# Heterogeneous nuclear ribonucleoproteins A2/B1 (Hnrnpa2b1) in Rattus norvegicus [A7VJC2]

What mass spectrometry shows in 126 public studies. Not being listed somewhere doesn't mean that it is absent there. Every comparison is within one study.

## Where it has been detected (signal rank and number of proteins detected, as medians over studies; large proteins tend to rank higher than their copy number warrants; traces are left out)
- INS-1 832/13 cells — rank 7 of 3200 (1 study)
- heart primordium — rank 15 of 7200 (1 study)
- primitive heart tube — rank 19 of 7100 (1 study)
- oligodendrocyte precursor cells — rank 19 of 3400 (1 study)
- atrial cardiomyocytes — rank 28 of 4400 (1 study)
- spleen — rank 22 of 2600 (1 study)
- R28 cells — rank 34 of 4200 (1 study)
- INS-1 cells — rank 42 of 5000 (1 study)
- ovary — rank 36 of 2400 (1 study)
- lung — rank 57 of 5100 (3 studies, 38 to 62)
- bone marrow mesenchymal stromal cells — rank 76 of 7300 (1 study)
- testis — rank 50 of 3000 (4 studies, 22 to 78)
- visual cortex — rank 44 of 1900 (1 study)
- cortical neurons — rank 64 of 3300 (2 studies, 51 to 77)
- ependymal cells — rank 42 of 1100 (1 study)
- astrocytes — rank 64 of 2200 (2 studies, 36 to 93)
- cerebellum molecular layer — rank 100 of 5100 (1 study)
- submandibular gland — rank 100 of 4700 (1 study)
- prostate — rank 93 of 3900 (1 study)
- retina — rank 35 of 520 (2 studies, 21 to 49)
- cerebral cortex — rank 97 of 3900 (1 study)
- trigeminal ganglion — rank 110 of 4800 (1 study)
- INS-1E cells — rank 130 of 6300 (2 studies, 100 to 170)
- NR8383 cells — rank 120 of 3700 (2 studies, 76 to 160)
- C6 cells — rank 64 of 1100 (2 studies, 48 to 81)
- colon — rank 85 of 1800 (1 study)
- glomerulus — rank 160 of 6200 (1 study)
- PC12 cells — rank 130 of 3600 (3 studies, 81 to 390)
- RCS cells — rank 130 of 3400 (1 study)
- nucleus accumbens — rank 180 of 5900 (2 studies, 170 to 180)
- cerebellar white matter — rank 170 of 4900 (1 study)
- right atrium — rank 200 of 5700 (1 study)
- left atrium — rank 210 of 5600 (1 study)
- medial amygdala — rank 190 of 4500 (1 study)
- cardiomyocyte-neuron co-culture — rank 140 of 2500 (1 study)
- kidney — rank 190 of 4000 (6 studies, 72 to 250)
- brain — rank 180 of 3200 (9 studies, middle half 120 to 220)
- cardiomyocytes — rank 190 of 3500 (4 studies, 70 to 640)
- cochlea — rank 150 of 2000 (1 study)
- neocortex — rank 200 of 3300 (1 study)
- frontal cortex — rank 270 of 5800 (2 studies, 260 to 280)
- kidney tubules — rank 280 of 5900 (1 study)
- hippocampus — rank 230 of 4000 (11 studies, middle half 180 to 270)
- cultured neuronal cells — rank 300 of 6300 (1 study)
- bronchoalveolar lavage fluid — rank 82 of 470 (1 study)
- liver — rank 220 of 3300 (13 studies, middle half 180 to 280)
- medial prefrontal cortex — rank 260 of 4500 (1 study)
- left ventricle — rank 290 of 5400 (1 study)
- heart ventricle — rank 190 of 2100 (1 study)
- spinal cord — rank 310 of 5500 (4 studies, 130 to 700)
- right ventricle — rank 250 of 3200 (2 studies, 250 to 260)
- skeletal muscle — rank 230 of 2600 (2 studies, 180 to 280)
- NR8383 macrophages — rank 170 of 1300 (1 study)
- heart left ventricle — rank 320 of 3300 (5 studies, 280 to 1000)
- spermatids — rank 370 of 4200 (1 study)
- Sertoli cells — rank 380 of 4400 (1 study)
- spermatocytes — rank 400 of 4300 (1 study)
- heart — rank 280 of 2100 (14 studies, middle half 220 to 310)
- spinal dorsal horn — rank 260 of 1700 (1 study)
- liver microtissues — rank 190 of 880 (1 study)
- neurointermediate lobe of pituitary — rank 590 of 7400 (2 studies, 340 to 840)
- periodontal ligament — rank 97 of 190 (1 study)
- cardiac fibroblasts — rank 400 of 2800 (1 study)
- muscle — rank 310 of 1400 (1 study)
- biotube graft — rank 360 of 1600 (1 study)
- lateral septum — rank 610 of 3800 (1 study)
- thymus — rank 750 of 3800 (1 study)
- tibialis anterior muscle — rank 350 of 640 (1 study)
- primary hepatocytes — rank 660 of 2200 (1 study)
- plantaris muscle — rank 620 of 1100 (1 study)

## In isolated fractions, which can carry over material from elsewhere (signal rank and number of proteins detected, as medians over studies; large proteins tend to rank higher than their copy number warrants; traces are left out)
- forebrain, nucleus — rank 4 of 850 (1 study)
- INS-1E cells, nucleus — rank 28 of 9300 (1 study)
- spermatids, manchette — rank 28 of 1700 (1 study)
- liver, microsomes — rank 65 of 5400 (1 study)
- adrenal cortex, extracellular matrix — rank 16 of 170 (1 study)
- cultured neuronal cells, culture medium — rank 78 of 2900 (1 study)
- INS-1E cells, membranes — rank 190 of 9300 (1 study)
- spleen, extracellular matrix extract — rank 55 of 480 (1 study)
- PC12 cells, culture medium — rank 110 of 1600 (2 studies, 56 to 160)
- cardiomyocytes, membranes and myofilaments — rank 120 of 1500 (1 study)
- NR8383 macrophages, culture medium — rank 73 of 540 (1 study)
- NR8383 cells, culture medium — rank 67 of 450 (1 study)
- C6 cells, culture medium — rank 83 of 630 (1 study)
- juxtamedullary renal cortex, depleted of abundant proteins — rank 130 of 1500 (1 study)
- outer renal cortex, depleted of abundant proteins — rank 130 of 1500 (1 study)
- L6 myoblasts, membranes — rank 290 of 6200 (1 study)
- hippocampus, synaptoneurosomes — rank 230 of 3800 (1 study)
- brain, synaptic vesicles — rank 270 of 3200 (1 study)
- BxPC-3 cells, extracellular vesicles (Homo sapiens with Rattus norvegicus) — rank 250 of 960 (1 study)
- prefrontal cortex, synaptosomes — rank 390 of 1800 (1 study)
- INS-1E cells, cytoplasm — rank 1000 of 6800 (1 study)
- frontal cortex, synaptosomes — rank 1500 of 6700 (1 study)

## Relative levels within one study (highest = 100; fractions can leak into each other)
- spleen 100, testis 76, lung 56, kidney 52, down to skeletal muscle 19
- testis 100, kidney 56, lung 48, skeletal muscle 23
- fractions of INS-1E cells: nucleus 100, whole 18, membranes 15, cytoplasm 2

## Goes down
- VAMP7 knockout vs wild type, in secreted proteins in the culture medium of rat PC12 cells: 5.2-fold (n=3)

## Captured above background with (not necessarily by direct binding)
- UV crosslinked vs non-crosslinked, phenylephrine-treated cells, in RNA-interactome-capture pull-downs from cultured neonatal rat cardiomyocytes: 4.4-fold (n=2)

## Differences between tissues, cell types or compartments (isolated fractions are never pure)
- outer fraction vs inner fraction, in decellularized extracellular matrix from adult Sprague-Dawley rat adrenal cortex: 3.5-fold lower (n=6)
- cardiac fibroblasts vs cardiomyocytes, in Rattus norvegicus: 1.6-fold higher (n=3)
- cytoplasm vs total lysate, in Rattus norvegicus INS-1E cells: 8.7-fold lower (n=3)
- nucleus vs total lysate, in Rattus norvegicus INS-1E cells: 5.3-fold higher (n=3)
- skeletal muscle vs liver, both fresh frozen, in Rattus norvegicus: 2.3-fold lower (n=4)
- leg muscle vs kidney, in Rattus norvegicus: 2.1-fold lower (n=4)
- testis vs liver, both fresh frozen, in Rattus norvegicus: 2.5-fold higher (n=4)
- testis vs kidney, in Rattus norvegicus: 1.8-fold higher (n=4)
- testis vs liver, in Rattus norvegicus: 2-fold higher (n=3)

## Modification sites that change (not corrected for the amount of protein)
- S212 phosphorylation (A7VJC2): hyperosmotic stress vs untreated, in differentiated rat L6 myotubes: 2.1-fold higher (n=3)
- S236 phosphorylation (A7VJC2): hyperosmotic stress vs untreated, in differentiated rat L6 myotubes: 3.5-fold higher (n=3)